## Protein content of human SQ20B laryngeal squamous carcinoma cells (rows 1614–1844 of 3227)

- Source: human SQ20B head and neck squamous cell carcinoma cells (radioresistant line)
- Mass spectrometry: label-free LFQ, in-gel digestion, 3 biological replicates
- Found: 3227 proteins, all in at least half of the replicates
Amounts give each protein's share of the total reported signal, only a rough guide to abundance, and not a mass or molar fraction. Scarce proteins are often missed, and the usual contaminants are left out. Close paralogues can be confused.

- NUDT1 — 43 ppm
- MAP7D1 — 43 ppm
- UBE2T — 43 ppm
- RNF126 — 42 ppm
- GALNT2 — 42 ppm
- THOC2 — 42 ppm
- AP3D1 — 42 ppm
- UROD — 42 ppm
- DYNLT1 — 42 ppm
- OGT — 42 ppm
- ATP5L — 42 ppm
- FAH — 42 ppm, detected in 2 of 3
- MRI1 — 42 ppm
- NDUFA9 — 42 ppm
- DHRS7 — 42 ppm
- FAHD1 — 42 ppm
- C17orf75 — 42 ppm
- ZCCHC8 — 42 ppm
- IRF2BP2 — 41 ppm
- XRCC1 — 41 ppm
- FBLIM1 — 41 ppm
- H2AZ2 — 41 ppm
- ASNA1 — 41 ppm
- FBXL18 — 41 ppm
- GSTK1 — 41 ppm
- SNRPC — 41 ppm
- RIC8A — 41 ppm
- RAVER1 — 41 ppm
- SEC61A1 — 41 ppm
- RNPS1 — 41 ppm, detected in 2 of 3
- NT5C3A — 41 ppm
- ZNF8 — 41 ppm
- STAM — 41 ppm
- TMCO1 — 41 ppm
- BUD31 — 41 ppm
- UBR4 — 41 ppm
- SDC4 — 41 ppm, detected in 2 of 3
- GBE1 — 41 ppm
- PACSIN2 — 41 ppm
- IDH3G — 40 ppm
- LSM8 — 40 ppm
- EXOC4 — 40 ppm
- TUBGCP3 — 40 ppm
- AGFG1 — 40 ppm
- USP9X — 40 ppm
- POMP — 40 ppm
- FRYL — 40 ppm
- STX4 — 40 ppm
- HECTD1 — 40 ppm
- LARP4B — 40 ppm
- MRPL11 — 40 ppm
- SEC23A — 40 ppm
- VPS25 — 39 ppm
- DHPS — 39 ppm
- AJUBA — 39 ppm
- ACOT7 — 39 ppm
- BCAM — 39 ppm
- CNOT9 — 39 ppm
- TRIP13 — 39 ppm
- SPAG9 — 39 ppm
- PRPF4 — 39 ppm
- HDHD5 — 39 ppm
- CHMP2B — 39 ppm
- POLR2H — 39 ppm
- TMED7 — 39 ppm
- SRPRA — 39 ppm
- WDR64 — 39 ppm, detected in 2 of 3
- COPS3 — 39 ppm
- TECR — 38 ppm
- ERH — 38 ppm, detected in 2 of 3
- AKT1S1 — 38 ppm
- SFXN1 — 38 ppm
- ANLN — 38 ppm
- PUS1 — 38 ppm
- EIF2B2 — 38 ppm
- MMP14 — 38 ppm
- SEC11A — 38 ppm
- DNAJC17 — 38 ppm
- AFAP1L2 — 38 ppm
- ERC1 — 38 ppm
- NPLOC4 — 38 ppm
- MRPS17 — 38 ppm
- SEC62 — 38 ppm, detected in 2 of 3
- TIMM50 — 38 ppm
- NCDN — 37 ppm
- SPAG7 — 37 ppm, detected in 2 of 3
- GRHPR — 37 ppm
- hCG_1782202 — 37 ppm
- PNPLA8 — 37 ppm
- Nbla03646 — 37 ppm
- SLTM — 37 ppm
- BRAT1 — 37 ppm
- PFN2 — 37 ppm
- DST — 37 ppm
- CCDC12 — 37 ppm, detected in 2 of 3
- NLN — 37 ppm
- SPTBN2 — 37 ppm
- DHX30 — 37 ppm
- PGM3 — 37 ppm
- DCUN1D1 — 37 ppm
- MTCL1 — 37 ppm, detected in 2 of 3
- IDI1 — 37 ppm
- DYNC1LI2 — 37 ppm
- PSAP — 37 ppm
- EXOSC4 — 37 ppm
- ACBD3 — 37 ppm
- TBC1D5 — 37 ppm
- PFDN1 — 37 ppm
- TPP2 — 37 ppm
- STUB1 — 36 ppm
- SF3B4 — 36 ppm
- NDUFS8 — 36 ppm
- MRPL13 — 36 ppm
- ATXN10 — 36 ppm
- GINS4 — 36 ppm
- SEPHS1 — 36 ppm, detected in 2 of 3
- UBAP2 — 36 ppm
- DBI — 36 ppm
- IST1 — 36 ppm
- PSMF1 — 36 ppm
- SPIN1 — 36 ppm
- NOL7 — 36 ppm
- IMPDH1 — 36 ppm
- PPP6C — 35 ppm
- UBE2A — 35 ppm, detected in 2 of 3
- CLPX — 35 ppm
- PPP4R2 — 35 ppm
- NFKB2 — 35 ppm
- GSDME — 35 ppm
- SPR — 35 ppm
- SCRIB — 35 ppm
- DAG1 — 35 ppm
- FIP1L1 — 35 ppm
- CTNNBL1 — 35 ppm
- ZFHX4 — 35 ppm
- ACSL4 — 35 ppm
- MAP2K4 — 35 ppm
- SNRPB2 — 35 ppm
- SUPT6H — 35 ppm
- DUSP3 — 35 ppm, detected in 2 of 3
- NUBP2 — 35 ppm
- VAT1 — 35 ppm
- BAIAP2L1 — 35 ppm
- CISD1 — 35 ppm
- RPL7L1 — 34 ppm
- PAIP1 — 34 ppm
- UPP1 — 34 ppm
- DHFR — 34 ppm
- FKBP15 — 34 ppm
- PHPT1 — 34 ppm
- SF3B5 — 34 ppm
- SF3B6 — 34 ppm
- LARP4 — 34 ppm, detected in 2 of 3
- PLXNB2 — 34 ppm
- QNG1 — 34 ppm
- PATL1 — 34 ppm
- CRYZ — 34 ppm
- TGM2 — 34 ppm
- TELO2 — 34 ppm
- HGS — 34 ppm
- FXR2 — 34 ppm
- WDR74 — 34 ppm
- DDX19A — 34 ppm
- TPD52L1 — 34 ppm
- PSMG2 — 34 ppm, detected in 2 of 3
- SAR1B — 34 ppm
- TSNAX — 34 ppm
- CHTOP — 34 ppm
- SSU72 — 33 ppm
- STX8 — 33 ppm
- NUP37 — 33 ppm
- ATP6V1C1 — 33 ppm
- ATP5J2-PTCD1 — 33 ppm
- MRPS26 — 33 ppm
- CAVIN3 — 33 ppm
- RAB8A — 33 ppm
- PLPBP — 33 ppm
- MRPS5 — 33 ppm
- CD2BP2 — 33 ppm
- CTBP2 — 33 ppm
- UTP14A — 33 ppm
- AK6 — 33 ppm
- DTD1 — 33 ppm
- GSR — 33 ppm
- GNA11 — 33 ppm
- TRA2A — 33 ppm
- EMC2 — 33 ppm
- PHF6 — 33 ppm
- RPS6KA4 — 33 ppm
- C11orf68 — 33 ppm
- MRPL15 — 33 ppm
- MAIP1 — 33 ppm
- PML — 33 ppm
- AGPS — 33 ppm
- SELENOS — 32 ppm, detected in 2 of 3
- GINS3 — 32 ppm
- PCYT1A — 32 ppm
- PPIH — 32 ppm, detected in 2 of 3
- DNAAF5 — 32 ppm
- CCDC43 — 32 ppm
- BYSL — 32 ppm
- RBM10 — 32 ppm
- SEC13 — 32 ppm
- PYCR1 — 32 ppm
- SOX15 — 32 ppm
- TST — 32 ppm
- MRPL17 — 32 ppm
- ALDH9A1 — 32 ppm
- OVCA2 — 32 ppm
- SRP19 — 32 ppm
- PFDN6 — 31 ppm
- CHMP5 — 31 ppm, detected in 2 of 3
- BPNT1 — 31 ppm
- CDCA3 — 31 ppm
- KIFBP — 31 ppm
- ARFIP2 — 31 ppm
- PIR — 31 ppm
- IRGQ — 31 ppm
- PKP2 — 31 ppm
- PUM3 — 31 ppm
- MMGT1 — 31 ppm
- GALNT3 — 31 ppm
- ALDH3A2 — 31 ppm
- TMA16 — 31 ppm
- CLIC3 — 31 ppm
- TMED1 — 31 ppm
- KPNA1 — 31 ppm
- FNTA — 31 ppm
- SRSF4 — 31 ppm
- DLGAP5 — 31 ppm
- MLEC — 31 ppm